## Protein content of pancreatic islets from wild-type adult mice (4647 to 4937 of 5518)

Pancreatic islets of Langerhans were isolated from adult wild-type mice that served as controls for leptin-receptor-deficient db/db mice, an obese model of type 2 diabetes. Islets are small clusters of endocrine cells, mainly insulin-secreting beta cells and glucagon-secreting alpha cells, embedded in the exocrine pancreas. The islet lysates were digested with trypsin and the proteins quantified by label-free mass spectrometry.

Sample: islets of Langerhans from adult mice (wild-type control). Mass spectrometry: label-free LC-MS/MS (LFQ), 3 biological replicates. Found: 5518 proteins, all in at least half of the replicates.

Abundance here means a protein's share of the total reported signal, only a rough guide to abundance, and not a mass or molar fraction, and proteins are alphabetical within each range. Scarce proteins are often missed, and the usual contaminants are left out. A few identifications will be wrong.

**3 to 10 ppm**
{"symbol": "Aaas", "description": "Aladin"}
{"symbol": "Aatf", "description": "Protein AATF"}
{"symbol": "Abca7", "description": "ATP-binding cassette sub-family A member 7"}
{"symbol": "Acot7", "description": "Cytosolic acyl coenzyme A thioester hydrolase"}
{"symbol": "Adar", "description": "Double-stranded RNA-specific adenosine deaminase"}
{"symbol": "Adissp", "description": "Adipose-secreted signaling protein"}
{"symbol": "Agpat5", "description": "1-acyl-sn-glycerol-3-phosphate acyltransferase epsilon"}
{"symbol": "Akt1", "description": "RAC-alpha serine/threonine-protein kinase"}
{"symbol": "Aldh16a1", "description": "Aldehyde dehydrogenase family 16 member A1"}
{"symbol": "Alg3", "description": "Dol-P-Man:Man(5)GlcNAc(2)-PP-Dol alpha-1,3-mannosyltransferase"}
{"symbol": "Alkbh3", "description": "Alpha-ketoglutarate-dependent dioxygenase alkB homolog 3"}
{"symbol": "Anapc2", "description": "Anaphase-promoting complex subunit 2"}
{"symbol": "Anapc5", "description": "Anaphase-promoting complex subunit 5"}
{"symbol": "Ankrd13a", "description": "Ankyrin repeat domain-containing protein 13A"}
{"symbol": "Ankrd46", "description": "Ankyrin repeat domain-containing protein 46"}
{"symbol": "Ap1g2", "description": "AP-1 complex subunit gamma-like 2"}
{"symbol": "Ap2s1", "description": "AP-2 complex subunit sigma"}
{"symbol": "Ap3m2", "description": "AP-3 complex subunit mu-2"}
{"symbol": "Apbb1", "description": "Amyloid beta precursor protein binding family B member 1"}
{"symbol": "Apoa2", "description": "Apolipoprotein A-II"}
{"symbol": "Arhgap12", "description": "Rho GTPase-activating protein 12"}
{"symbol": "Arhgap20", "description": "Rho GTPase-activating protein 20"}
{"symbol": "Arhgef5", "description": "Rho guanine nucleotide exchange factor 5"}
{"symbol": "Armcx1", "description": "Armadillo repeat-containing X-linked protein 1"}
{"symbol": "Armh3", "description": "Armadillo-like helical domain-containing protein 3"}
{"symbol": "Atf2", "description": "Cyclic AMP-dependent transcription factor ATF-2"}
{"symbol": "Atf6", "description": "Cyclic AMP-dependent transcription factor ATF-6 alpha"}
{"symbol": "Atg4a", "description": "Cysteine protease ATG4A"}
{"symbol": "B3GNT2", "description": "N-acetyllactosaminide beta-1,3-N-acetylglucosaminyltransferase 2"}
{"symbol": "B4galt3", "description": "Beta-1,4-galactosyltransferase 3"}
{"symbol": "Baiap3", "description": "BAI1-associated protein 3"}
{"symbol": "Bbs4", "description": "BBSome complex member BBS4"}
{"symbol": "Bco1", "description": "Beta,beta-carotene 15,15'-dioxygenase"}
{"symbol": "Bicd1", "description": "Protein bicaudal D homolog 1"}
{"symbol": "Bloc1s1", "description": "Biogenesis of lysosome-related organelles complex 1 subunit 1"}
{"symbol": "Borcs7", "description": "BLOC-1-related complex subunit 7"}
{"symbol": "Brd8", "description": "Bromodomain-containing protein 8"}
{"symbol": "Btaf1", "description": "B-TFIID TATA-box binding protein associated factor 1"}
{"symbol": "C2cd4c", "description": "C2 calcium-dependent domain-containing protein 4C"}
{"symbol": "Calcoco1", "description": "Calcium-binding and coiled-coil domain-containing protein 1"}
{"symbol": "Carm1", "description": "Histone-arginine methyltransferase CARM1"}
{"symbol": "Cbr2", "description": "Carbonyl reductase [NADPH] 2"}
{"symbol": "Cd48", "description": "CD48 antigen"}
{"symbol": "Cdk2ap1/Cdk2ap2", "description": "Cyclin-dependent kinase 2-associated protein 1"}
{"symbol": "Celf3", "description": "CUGBP Elav-like family member 3"}
{"symbol": "Ces1", "description": "Liver carboxylesterase 1"}
{"symbol": "Ces1f", "description": "Carboxylesterase 1F"}
{"symbol": "Chd8", "description": "Chromodomain-helicase-DNA-binding protein 8"}
{"symbol": "Chmp6", "description": "Charged multivesicular body protein 6"}
{"symbol": "Clstn1", "description": "Calsyntenin-1"}
{"symbol": "Cntnap2", "description": "Contactin-associated protein-like 2"}
{"symbol": "Coil", "description": "Coilin"}
{"symbol": "Commd5", "description": "COMM domain-containing protein 5"}
{"symbol": "Coq4", "description": "Ubiquinone biosynthesis protein COQ4 homolog, mitochondrial"}
{"symbol": "Coq8b", "description": "Atypical kinase COQ8B, mitochondrial"}
{"symbol": "Cryzl1", "description": "Quinone oxidoreductase-like protein 1"}
{"symbol": "Ctc1", "description": "CST complex subunit CTC1"}
{"symbol": "Ctif", "description": "CBP80/20-dependent translation initiation factor"}
{"symbol": "Dcaf11", "description": "DDB1- and CUL4-associated factor 11"}
{"symbol": "Dcaf13", "description": "DDB1- and CUL4-associated factor 13"}
{"symbol": "Dcaf5", "description": "DDB1- and CUL4-associated factor 5"}
{"symbol": "Ddx47", "description": "Probable ATP-dependent RNA helicase DDX47"}
{"symbol": "Decr2", "description": "Peroxisomal 2,4-dienoyl-CoA reductase [(3E)-enoyl-CoA-producing]"}
{"symbol": "Dennd2d", "description": "DENN domain-containing protein 2D"}
{"symbol": "Derl1", "description": "Derlin-1"}
{"symbol": "Dio1", "description": "Type I iodothyronine deiodinase"}
{"symbol": "Dph1", "description": "2-(3-amino-3-carboxypropyl)histidine synthase subunit 1"}
{"symbol": "Dph2", "description": "2-(3-amino-3-carboxypropyl)histidine synthase subunit 2"}
{"symbol": "Dyrk1a/Dyrk1b", "description": "Dual specificity tyrosine-phosphorylation-regulated kinase 1A"}
{"symbol": "Ear2/Ear1", "description": "Eosinophil cationic protein 2"}
{"symbol": "Eif2ak3", "description": "Eukaryotic translation initiation factor 2-alpha kinase 3"}
{"symbol": "Eif2ak4", "description": "eIF-2-alpha kinase GCN2"}
{"symbol": "Elp6", "description": "Elongator complex protein 6"}
{"symbol": "Enpp1", "description": "Ectonucleotide pyrophosphatase/phosphodiesterase family member 1"}
{"symbol": "Eogt", "description": "EGF domain-specific O-linked N-acetylglucosamine transferase"}
{"symbol": "Ercc2", "description": "General transcription and DNA repair factor IIH helicase subunit XPD"}
{"symbol": "Etnk1", "description": "Ethanolamine kinase 1"}
{"symbol": "Exosc2", "description": "Exosome complex component RRP4"}
{"symbol": "Exosc6", "description": "Exosome complex component MTR3"}
{"symbol": "Exosc7", "description": "Exosome complex exonuclease RRP42"}
{"symbol": "Ext2", "description": "Exostosin-2"}
{"symbol": "F8a1", "description": "40-kDa huntingtin-associated protein"}
{"symbol": "Fam135a", "description": "Protein FAM135A"}
{"symbol": "Far1", "description": "Fatty acyl-CoA reductase 1"}
{"symbol": "Fbxo6", "description": "F-box only protein 6"}
{"symbol": "Fhl3", "description": "Four and a half LIM domains protein 3"}
{"symbol": "Filip1l", "description": "Filamin A-interacting protein 1-like"}
{"symbol": "Fmo5", "description": "Flavin-containing monooxygenase 5"}
{"symbol": "Foxp1", "description": "Forkhead box protein P1"}
{"symbol": "Galm", "description": "Galactose mutarotase"}
{"symbol": "Galnt4", "description": "Polypeptide N-acetylgalactosaminyltransferase 4"}
{"symbol": "Gck", "description": "Hexokinase-4"}
{"symbol": "Gga3", "description": "ADP-ribosylation factor-binding protein GGA3"}
{"symbol": "Gm45062", "description": "Predicted gene 45062"}
{"symbol": "Gpaa1", "description": "GPI-anchor transamidase component GPAA1"}
{"symbol": "Gspt2", "description": "Eukaryotic peptide chain release factor GTP-binding subunit ERF3B"}
{"symbol": "Haao", "description": "3-hydroxyanthranilate 3,4-dioxygenase"}
{"symbol": "Herpud2", "description": "Homocysteine-responsive endoplasmic reticulum-resident ubiquitin-like domain member 2 protein"}
{"symbol": "Hgh1", "description": "Protein HGH1 homolog"}
{"symbol": "Hras", "description": "GTPase HRas"}
{"symbol": "Hykk", "description": "Hydroxylysine kinase"}
{"symbol": "Ifih1", "description": "Interferon-induced helicase C domain-containing protein 1"}
{"symbol": "Ift74", "description": "Intraflagellar transport protein 74 homolog"}
{"symbol": "Il1rn", "description": "Interleukin-1 receptor antagonist protein"}
{"symbol": "Inip", "description": "SOSS complex subunit C"}
{"symbol": "Inpp5b", "description": "Type II inositol 1,4,5-trisphosphate 5-phosphatase"}
{"symbol": "Ints2", "description": "Integrator complex subunit 2"}
{"symbol": "Ints5", "description": "Integrator complex subunit 5"}
{"symbol": "Iqcb1", "description": "IQ calmodulin-binding motif-containing protein 1"}
{"symbol": "Irs2", "description": "Insulin receptor substrate 2"}
{"symbol": "Itch", "description": "E3 ubiquitin-protein ligase Itchy"}
{"symbol": "Kat7", "description": "Histone acetyltransferase KAT7"}
{"symbol": "Kri1", "description": "Protein KRI1 homolog"}
{"symbol": "Krr1", "description": "KRR1 small subunit processome component homolog"}
{"symbol": "L1cam", "description": "Neural cell adhesion molecule L1"}
{"symbol": "Lage3", "description": "EKC/KEOPS complex subunit Lage3"}
{"symbol": "Lmod1", "description": "Leiomodin-1"}
{"symbol": "Lmtk2", "description": "Serine/threonine-protein kinase LMTK2"}
{"symbol": "Lrrc8c", "description": "Volume-regulated anion channel subunit LRRC8C"}
{"symbol": "Ltv1", "description": "Protein LTV1 homolog"}
{"symbol": "Ly6h", "description": "Lymphocyte antigen 6H"}
{"symbol": "Lyrm4", "description": "LYR motif-containing protein 4"}
{"symbol": "Lyz2", "description": "Lysozyme C-2"}
{"symbol": "Map1a", "description": "Microtubule-associated protein 1A"}
{"symbol": "Map2k3", "description": "Dual specificity mitogen-activated protein kinase kinase 3"}
{"symbol": "Map3k4", "description": "Mitogen-activated protein kinase kinase kinase 4"}
{"symbol": "Mapk10", "description": "Mitogen-activated protein kinase 10"}
{"symbol": "Mea1", "description": "Male-enhanced antigen 1"}
{"symbol": "Meak7", "description": "MTOR-associated protein MEAK7"}
{"symbol": "Mettl27", "description": "Methyltransferase like 27"}
{"symbol": "Mettl3", "description": "N(6)-adenosine-methyltransferase catalytic subunit METTL3"}
{"symbol": "Mgat5", "description": "Alpha-1,6-mannosylglycoprotein 6-beta-N-acetylglucosaminyltransferase A"}
{"symbol": "Mical1", "description": "[F-actin]-monooxygenase MICAL1"}
{"symbol": "Mlf2", "description": "Myeloid leukemia factor 2"}
{"symbol": "Mocs2", "description": "Molybdopterin synthase sulfur carrier subunit"}
{"symbol": "Mpo", "description": "Myeloperoxidase"}
{"symbol": "Mrpl14", "description": "Large ribosomal subunit protein uL14m"}
{"symbol": "Mrpl2", "description": "Large ribosomal subunit protein uL2m"}
{"symbol": "Mrpl22", "description": "Large ribosomal subunit protein uL22m"}
{"symbol": "Mrpl24", "description": "Large ribosomal subunit protein uL24m"}
{"symbol": "Mrpl3", "description": "Large ribosomal subunit protein uL3m"}
{"symbol": "Mrps17", "description": "Small ribosomal subunit protein uS17m"}
{"symbol": "Mrps26", "description": "Small ribosomal subunit protein mS26"}
{"symbol": "Mrto4", "description": "mRNA turnover protein 4 homolog"}
{"symbol": "Msmo1", "description": "Methylsterol monooxygenase 1"}
{"symbol": "Mtif2", "description": "Translation initiation factor IF-2, mitochondrial"}
{"symbol": "Mtmr10", "description": "Myotubularin-related protein 10"}
{"symbol": "Mtpap", "description": "Poly(A) RNA polymerase, mitochondrial"}
{"symbol": "Mtr", "description": "Methionine synthase"}
{"symbol": "Myl10", "description": "Myosin, light chain 10, regulatory"}
{"symbol": "Naa12", "description": "N-terminal amino-acid N(alpha)-acetyltransferase NatA"}
{"symbol": "Nars2", "description": "Asparaginyl-tRNA synthetase"}
{"symbol": "Ncdn", "description": "Neurochondrin"}
{"symbol": "Nck2", "description": "Cytoplasmic protein NCK2"}
{"symbol": "Ndufaf3", "description": "NADH dehydrogenase [ubiquinone] 1 alpha subcomplex assembly factor 3"}
{"symbol": "Ndufaf5", "description": "Arginine-hydroxylase NDUFAF5, mitochondrial"}
{"symbol": "Nfatc2", "description": "Nuclear factor of activated T-cells, cytoplasmic 2"}
{"symbol": "Noc3l", "description": "Nucleolar complex protein 3 homolog"}
{"symbol": "Nop53", "description": "Ribosome biogenesis protein NOP53"}
{"symbol": "Nosip", "description": "Nitric oxide synthase-interacting protein"}
{"symbol": "Ntmt1", "description": "N-terminal Xaa-Pro-Lys N-methyltransferase 1"}
{"symbol": "Nubp1", "description": "Cytosolic Fe-S cluster assembly factor NUBP1"}
{"symbol": "Nup188", "description": "Nucleoporin NUP188"}
{"symbol": "Obscn", "description": "Obscurin"}
{"symbol": "Osbpl11", "description": "Oxysterol-binding protein-related protein 11"}
{"symbol": "Otud7b/Otud7a", "description": "OTU domain-containing protein 7B"}
{"symbol": "Oxld1", "description": "Oxidoreductase-like domain-containing protein 1"}
{"symbol": "Pals1", "description": "Protein PALS1"}
{"symbol": "Pars2", "description": "Probable proline--tRNA ligase, mitochondrial"}
{"symbol": "Pbld1", "description": "Phenazine biosynthesis-like domain-containing protein 1"}
{"symbol": "Pcdhga9", "description": "Protocadherin gamma A9"}
{"symbol": "Pctp", "description": "Phosphatidylcholine transfer protein"}
{"symbol": "Pdpr", "description": "Pyruvate dehydrogenase phosphatase regulatory subunit, mitochondrial"}
{"symbol": "Pdzd11", "description": "PDZ domain-containing protein 11"}
{"symbol": "Pex10", "description": "Peroxisome biogenesis factor 10"}
{"symbol": "Pgpep1", "description": "Pyroglutamyl-peptidase 1"}
{"symbol": "Phc2", "description": "Polyhomeotic-like protein 2"}
{"symbol": "Pigb", "description": "GPI alpha-1,2-mannosyltransferase 3"}
{"symbol": "Pikfyve", "description": "1-phosphatidylinositol 3-phosphate 5-kinase"}
{"symbol": "Pip5k1c", "description": "Phosphatidylinositol 4-phosphate 5-kinase type-1 gamma"}
{"symbol": "Pkia", "description": "cAMP-dependent protein kinase inhibitor alpha"}
{"symbol": "Pla2g6", "description": "85/88 kDa calcium-independent phospholipase A2"}
{"symbol": "Plekhg3", "description": "Pleckstrin homology domain-containing family G member 3"}
{"symbol": "Plekho2", "description": "Pleckstrin homology domain-containing family O member 2"}
{"symbol": "Plscr3", "description": "Phospholipid scramblase 3"}
{"symbol": "Pmvk", "description": "Phosphomevalonate kinase"}
{"symbol": "Pold1", "description": "DNA polymerase delta catalytic subunit"}
{"symbol": "Pold3", "description": "DNA polymerase delta subunit 3"}
{"symbol": "Pomp", "description": "Proteasome maturation protein"}
{"symbol": "Ppil1", "description": "Peptidyl-prolyl cis-trans isomerase-like 1"}
{"symbol": "Ppil3", "description": "Peptidyl-prolyl cis-trans isomerase-like 3"}
{"symbol": "Ppp2r5c", "description": "Serine/threonine-protein phosphatase 2A 56 kDa regulatory subunit gamma isoform"}
{"symbol": "Ppp4r1", "description": "Serine/threonine-protein phosphatase 4 regulatory subunit 1"}
{"symbol": "Ppp6r2", "description": "Serine/threonine-protein phosphatase 6 regulatory subunit 2"}
{"symbol": "Pqbp1", "description": "Polyglutamine-binding protein 1"}
{"symbol": "Prkaca", "description": "cAMP-dependent protein kinase catalytic subunit alpha"}
{"symbol": "Prkrip1", "description": "PRKR-interacting protein 1"}
{"symbol": "Ptpn12", "description": "Tyrosine-protein phosphatase non-receptor type 12"}
{"symbol": "Ptpn9", "description": "Tyrosine-protein phosphatase non-receptor type 9"}
{"symbol": "Pyhin1/Ifi214", "description": "Pyrin and HIN domain-containing protein 1"}
{"symbol": "Pzp", "description": "Pregnancy zone protein"}
{"symbol": "Q80X32", "description": "UPF0461 protein C5orf24 homolog"}
{"symbol": "Rab27b", "description": "Ras-related protein Rab-27B"}
{"symbol": "Ranbp10", "description": "Ran-binding protein 10"}
{"symbol": "Rbck1", "description": "RanBP-type and C3HC4-type zinc finger-containing protein 1"}
{"symbol": "Rbfox2/Rbfox1", "description": "RNA binding protein fox-1 homolog 2"}
{"symbol": "Rchy1", "description": "RING finger and CHY zinc finger domain-containing protein 1"}
{"symbol": "Retreg3", "description": "Reticulophagy regulator 3"}
{"symbol": "Rftn1", "description": "Raftlin"}
{"symbol": "Rictor", "description": "4921505C17Rik protein"}
{"symbol": "Rimoc1", "description": "RAB7A-interacting MON1-CCZ1 complex subunit 1"}
{"symbol": "Riok3", "description": "Serine/threonine-protein kinase RIO3"}
{"symbol": "Rnf130", "description": "E3 ubiquitin-protein ligase RNF130"}
{"symbol": "Rnf7", "description": "RING-box protein 2"}
{"symbol": "Rpa2", "description": "Replication protein A 32 kDa subunit"}
{"symbol": "Rpp25l", "description": "Ribonuclease P protein subunit p25-like protein"}
{"symbol": "Rras2", "description": "Ras-related protein R-Ras2"}
{"symbol": "Rttn", "description": "Rotatin"}
{"symbol": "Saal1", "description": "Protein SAAL1"}
{"symbol": "Samd9l", "description": "Sterile alpha motif domain-containing protein 9-like"}
{"symbol": "Sarg", "description": "Specifically androgen-regulated gene protein"}
{"symbol": "Sbf1", "description": "Myotubularin-related protein 5"}
{"symbol": "Sdhaf4", "description": "Succinate dehydrogenase assembly factor 4, mitochondrial"}
{"symbol": "Serpinb6b", "description": "NK13"}
{"symbol": "Sgf29", "description": "SAGA-associated factor 29"}
{"symbol": "Sgk2", "description": "Serine/threonine-protein kinase Sgk2"}
{"symbol": "Sh2b1", "description": "SH2B adapter protein 1"}
{"symbol": "Sh3bp5l", "description": "SH3 domain-binding protein 5-like"}
{"symbol": "Sh3gl2", "description": "Endophilin-A1"}
{"symbol": "Siglec1", "description": "Sialoadhesin"}
{"symbol": "Sike1", "description": "Suppressor of IKBKE 1"}
{"symbol": "Slc25a29", "description": "Mitochondrial basic amino acids transporter"}
{"symbol": "Slc29a1", "description": "Equilibrative nucleoside transporter 1"}
{"symbol": "Slc2a2", "description": "Solute carrier family 2, facilitated glucose transporter member 2"}
{"symbol": "Slc2a6", "description": "Solute carrier family 2, facilitated glucose transporter member 6"}
{"symbol": "Slc30a5", "description": "Proton-coupled zinc antiporter SLC30A5"}
{"symbol": "Slc35a1", "description": "CMP-sialic acid transporter"}
{"symbol": "Slc38a5", "description": "Sodium-coupled neutral amino acid transporter 5"}
{"symbol": "Slfn5", "description": "Schlafen family member 5"}
{"symbol": "Smarcc1", "description": "SWI/SNF complex subunit SMARCC1"}
{"symbol": "Snapin", "description": "SNARE-associated protein Snapin"}
{"symbol": "Snrpf", "description": "Small nuclear ribonucleoprotein F"}
{"symbol": "Snrpg", "description": "Small nuclear ribonucleoprotein G"}
{"symbol": "Spast", "description": "Spastin"}
{"symbol": "Spryd3", "description": "SPRY domain containing 3"}
{"symbol": "St3gal1", "description": "CMP-N-acetylneuraminate-beta-galactosamide-alpha-2,3-sialyltransferase 1"}
{"symbol": "St7l/St7", "description": "Suppressor of tumorigenicity 7 protein-like"}
{"symbol": "Stag1", "description": "Cohesin subunit SA-1"}
{"symbol": "Stim2", "description": "Stromal interaction molecule 2"}
{"symbol": "Sting1", "description": "Stimulator of interferon genes protein"}
{"symbol": "Stk11", "description": "Serine/threonine-protein kinase STK11"}
{"symbol": "Stk4", "description": "Serine/threonine-protein kinase 4"}
{"symbol": "Sumf1", "description": "Formylglycine-generating enzyme"}
{"symbol": "Tab1", "description": "TGF-beta-activated kinase 1 and MAP3K7-binding protein 1"}
{"symbol": "Tab2", "description": "TGF-beta-activated kinase 1 and MAP3K7-binding protein 2"}
{"symbol": "Taf10", "description": "Transcription initiation factor TFIID subunit 10"}
{"symbol": "Taf6", "description": "Transcription initiation factor TFIID subunit 6"}
{"symbol": "Tanc1", "description": "Protein TANC1"}
{"symbol": "Taok1", "description": "Serine/threonine-protein kinase TAO1"}
{"symbol": "Tars2", "description": "Threonine--tRNA ligase, mitochondrial"}
{"symbol": "Tdp1", "description": "Tyrosyl-DNA phosphodiesterase 1"}
{"symbol": "Tmed6", "description": "Transmembrane emp24 domain-containing protein 6"}
{"symbol": "Tmem168", "description": "Transmembrane protein 168"}
{"symbol": "Tmem175", "description": "Endosomal/lysosomal proton channel TMEM175"}
{"symbol": "Tmem209", "description": "Transmembrane protein 209"}
{"symbol": "Tmem231", "description": "Transmembrane protein 231"}
{"symbol": "Tmppe", "description": "Transmembrane protein with metallophosphoesterase domain"}
{"symbol": "Tnpo2", "description": "Transportin-2"}
{"symbol": "Tor1a", "description": "Torsin-1A"}
{"symbol": "Tpst1", "description": "Protein-tyrosine sulfotransferase 1"}
{"symbol": "Trim32", "description": "E3 ubiquitin-protein ligase TRIM32"}
{"symbol": "Trmt1l", "description": "tRNA (guanine(27)-N(2))-dimethyltransferase"}
{"symbol": "Ttc8", "description": "Tetratricopeptide repeat protein 8"}
{"symbol": "Tut4", "description": "Terminal uridylyltransferase 4"}
{"symbol": "Txndc11", "description": "Thioredoxin domain-containing protein 11"}
{"symbol": "Ube2g2", "description": "Ubiquitin-conjugating enzyme E2 G2"}
{"symbol": "Ugt1a1", "description": "UDP-glucuronosyltransferase 1A1"}
{"symbol": "Urah", "description": "5-hydroxyisourate hydrolase"}
{"symbol": "Uroc1", "description": "Urocanate hydratase"}
{"symbol": "Uvrag", "description": "UV radiation resistance-associated protein"}
{"symbol": "Uxs1", "description": "UDP-glucuronic acid decarboxylase 1"}
{"symbol": "Vcam1", "description": "Vascular cell adhesion protein 1"}
{"symbol": "Vma12", "description": "Vacuolar ATPase assembly protein VMA12"}
{"symbol": "Vrk3", "description": "Serine/threonine-protein kinase VRK3"}
{"symbol": "Vsnl1", "description": "Visinin-like protein 1"}
{"symbol": "Wnk2", "description": "Serine/threonine-protein kinase WNK2"}
{"symbol": "Xaf1", "description": "XIAP-associated factor 1"}
{"symbol": "Yes1/Fyn", "description": "Tyrosine-protein kinase Yes"}
{"symbol": "Zc2hc1a", "description": "Zinc finger C2HC domain-containing protein 1A"}
{"symbol": "Zdhhc17", "description": "Palmitoyltransferase ZDHHC17"}
{"symbol": "Zfyve21", "description": "Zinc finger FYVE domain-containing protein 21"}